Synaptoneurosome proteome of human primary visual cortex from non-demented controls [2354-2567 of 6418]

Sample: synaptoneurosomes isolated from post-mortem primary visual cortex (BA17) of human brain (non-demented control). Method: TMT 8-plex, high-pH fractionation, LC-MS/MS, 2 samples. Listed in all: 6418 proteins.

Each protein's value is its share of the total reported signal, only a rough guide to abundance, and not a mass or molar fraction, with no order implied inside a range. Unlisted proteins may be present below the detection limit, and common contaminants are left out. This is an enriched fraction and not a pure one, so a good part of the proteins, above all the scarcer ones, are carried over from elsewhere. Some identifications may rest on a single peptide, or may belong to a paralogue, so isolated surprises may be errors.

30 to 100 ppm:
Gene	Known location
A8K586	
A8K8U3	
ABCF1	cytoplasm and nucleus
ACAT2	cytoplasm and cytosol
ACOT13	cytoplasm and cytosol
ACSF2	mitochondrion
ACSL4	mitochondrion and peroxisome
AGPAT5	endoplasmic reticulum and nucleus
AKAP1	mitochondrion
AKR7A2	mitochondrion and Golgi
ALDH1B1	mitochondrion
AP3S1	Golgi and cytoplasmic vesicle membrane
APBA1	cytoplasm and perinuclear region
ARFIP1	Golgi
ARMCX3	mitochondrion and cytoplasm
ARPC5	cytoplasm and cytoskeleton
ASRGL1	cytoplasm
ATAT1	cytoplasm and membrane
ATG16L1	cytoplasm and preautophagosomal structure membrane
ATL2	endoplasmic reticulum
ATP1B3	apical cell membrane and basolateral cell membrane
ATP5F1D	mitochondrion
BCL2L13	mitochondrion and nucleus
CABLES1	nucleus and cytoplasm
CACNB4	
CAPNS1	cytoplasm and cell membrane
CARMIL2	cytoplasm and cytoskeleton
CBS	cytoplasm and nucleus
CCDC127	
CCDC177	
CCS	cytoplasm
CD44	cell membrane and cell projection
CD82	cell membrane and cytoplasmic vesicle
CD99L2	cell membrane and cell junction
CHMP3	cytoplasm and cytosol
CLUH	cytoplasm and cytoplasmic granule
CMAS	nucleus
CNNM1	cell membrane
CNTRL	cytoplasm and cytoskeleton
COA3	mitochondrion
COA6	mitochondrion
COQ3	mitochondrion
CRBN	cytoplasm and nucleus
CSK	cytoplasm and cell membrane
CSNK2A2	nucleus and cytoplasm
CST3	secreted
CTNNA1	cytoplasm and cytoskeleton
CTSB	lysosome and melanosome
DAGLA	cell membrane and postsynaptic density membrane
DDHD1	cytoplasm
DGKA	cytoplasm and cytosol
DHX9	nucleus and nucleoplasm
DIS3L2	cytoplasm and p-body
DMAC2L	mitochondrion
DNPEP	cytoplasm
DOC2A	lysosome and cytoplasmic vesicle
DTX3	cytoplasm
EFR3A	cell membrane and cytoplasm
EHBP1	cytoplasm and membrane
EIF3I	cytoplasm
EIF3K	nucleus and cytoplasm
ELP1	cytoplasm and nucleus
EPB41	cytoplasm and cytoskeleton
ERBIN	cell junction and hemidesmosome
F3	membrane and secreted
F8WCQ4	
FAM131B	
FAM3C	secreted and cytoplasmic vesicle
FKBP5	cytoplasm and nucleus
FMR1	cytoplasm and cytoplasmic ribonucleoprotein granule
FUNDC2	mitochondrion and nucleus
FUS	nucleus
GAB1	
GC	secreted
GCA	cytoplasm and cytoplasmic granule membrane
GDPD1	cytoplasm and membrane
GFUS	
GGCT	
GIPC1	cytoplasm and membrane
GLRX3	cytoplasm and cytosol
GMDS	
GNA12	cell membrane and lateral cell membrane
GORASP2	Golgi and endoplasmic reticulum
GRM1	cell membrane and postsynaptic cell membrane
GRM7	cell membrane
GUCY1A1	cytoplasm
H4C1	nucleus and chromosome
HARS2	mitochondrion
HDAC11	nucleus
HECW1	cytoplasm
HMGCL	mitochondrion and peroxisome
HMGCS1/HMGCS2	cytoplasm
IGKC	secreted and cell membrane
IMPDH2	cytoplasm and nucleus
IRS2	cytoplasm and cytosol
ISCA1	mitochondrion
ITCH	cell membrane and cytoplasm
ITGA2	membrane
ITGA7	membrane
KCTD12	presynaptic cell membrane and postsynaptic cell membrane
KPNA3	cytoplasm and nucleus
LMAN1	endoplasmic reticulum and Golgi
LMNB2	nucleus
LPCAT1	endoplasmic reticulum and Golgi
LRRFIP2	
LSS	endoplasmic reticulum
LYPLAL1	cytoplasm and cytosol
LZTS3	synapse and postsynaptic density
MACROD1	nucleus
MBOAT7	endoplasmic reticulum
MCTP1	cytoplasmic vesicle and secretory vesicle
MCTS1	cytoplasm
MICOS13	mitochondrion
MIEF1	mitochondrion
MIX23	
MOB2	nucleus and cytoplasm
MPST	cytoplasm and mitochondrion
MRPL1	mitochondrion
MTIF2	mitochondrion
MTMR9	cytoplasm and cell projection
MTSS2	cytoplasm and cell projection
MYADM	membrane
MYO1B	
NAE1	cell membrane
NDE1	
NDUFA11	mitochondrion
NOMO2	endoplasmic reticulum
NPTX2	secreted
NQO2	cytoplasm
NUCB1	Golgi and cytoplasm
NUDT9	mitochondrion
OTUD7B	cytoplasm and nucleus
PAFAH1B3	cytoplasm
PEX14	peroxisome
PGAP1	endoplasmic reticulum
PIK3CB	cytoplasm and nucleus
PITPNM3	endomembrane system
PLCB4	cell membrane
PLD3	endoplasmic reticulum and lysosome
PLLP	cell membrane and myelin membrane
PLXNA2	cell membrane
POLDIP2	mitochondrion and nucleus
PPCS	
PPIL3	
PPM1F	
PPP1R14A	cytoplasm
PPP2R5A	cytoplasm and nucleus
PPP2R5C	nucleus and chromosome
PRKAR1B	
PRMT1	nucleus and nucleoplasm
PRODH	mitochondrion
PSMB5	cytoplasm and nucleus
PSMD5	
PSMD7	
PTGR2	cytoplasm
PTMA	
PTPRT	membrane
PTRHD1	
PXK	cytoplasm and cell membrane
Q8N5F4	
QKI	nucleus and cytoplasm
RAB5B	cell membrane and early endosome membrane
RALB	cell membrane and midbody
RAPGEF1	early endosome
RDH13	mitochondrion
REEP2	membrane
REPS1	membrane and clathrin-coated pit
RFTN2	cell membrane
RGS6	cytoplasm and cytosol
RPL19	cytoplasm
RPL27A	cytoplasm
RPS14	cytoplasm and nucleus
RPS28	cytoplasm and cytosol
RUSF1	membrane
SEC11C	endoplasmic reticulum
SERBP1	cytoplasm and nucleus
SERPINA3	secreted
SERPINF1	secreted and melanosome
SH3BGRL3	cytoplasm and cytosol
SLC6A11/SLC6A13	cell membrane
SLC9A6	endosome membrane and recycling endosome membrane
SMS	
SNRPB2	nucleus
SNX18	endomembrane system and endosome membrane
SPAST	membrane and endoplasmic reticulum
SPTLC1	endoplasmic reticulum
STIM1	cell membrane and endoplasmic reticulum
STX6	Golgi and recycling endosome membrane
SWAP70	cytoplasm and cell membrane
TFG	endoplasmic reticulum
TGFBRAP1	cytoplasm and early endosome
TIMM21	mitochondrion
TMED8	
TMEM94	endoplasmic reticulum
TRAPPC2L	cytoplasm and perinuclear region
TRIM25	cytoplasm and stress granule
TRNT1	mitochondrion and cytoplasm
TSPAN15	cell membrane and late endosome membrane
TTYH1	cell membrane
TTYH3	cell membrane
TUBGCP3	cytoplasm and cytoskeleton
TUSC2	
TXNDC5	endoplasmic reticulum
TYRO3	cell membrane
UBAP2L	nucleus and chromosome
UNC45A	cytoplasm and perinuclear region
UQCC1	mitochondrion and cytoplasmic vesicle
USP54	
VPS45	Golgi and endosome membrane
VPS52	Golgi and endosome membrane
WDR45	preautophagosomal structure and cytoplasm
WDR81	early endosome membrane and late endosome membrane
YES1	cell membrane and cytoplasm
ZMPSTE24	endoplasmic reticulum and nucleus